## 2-(Hept-2-en-1-yl)quinolin-4(1H)-one

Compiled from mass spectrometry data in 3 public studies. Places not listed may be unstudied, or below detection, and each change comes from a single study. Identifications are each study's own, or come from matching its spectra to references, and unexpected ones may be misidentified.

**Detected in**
  cultured cells (Bacteria)	1 study
  cultured cells (Burkholderia thailandensis)	1 study
  cultured cells (Pseudomonas aeruginosa)	1 study